== Nckap5, NCK-associated protein 5 in Mus musculus ==

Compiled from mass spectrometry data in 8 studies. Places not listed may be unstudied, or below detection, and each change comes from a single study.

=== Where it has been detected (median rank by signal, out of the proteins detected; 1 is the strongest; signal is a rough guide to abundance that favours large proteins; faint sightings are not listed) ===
* lung | #4800 of 7000 (5 studies, 2800 to 5400)

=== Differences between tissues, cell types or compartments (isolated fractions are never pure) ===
* lung vs liver, ZT10 [Mus musculus nuclear extract]: 2.2x higher (n=3)

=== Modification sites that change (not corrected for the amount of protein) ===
* S125 and/or S128 phosphorylation (E9QAE1): LY2090314 (100 nM, 20 min) vs DMSO [mouse 3T3-L1 adipocytes differentiated in culture]: quantified only in DMSO control (n=4)
* S20 and/or S21 phosphorylation (E9QAE1): quizartinib (24 h) vs untreated [mouse Ba/F3 cells expressing FLT3-ITD with the insertion in the juxtamembrane domain]: 1.5x higher (n=4)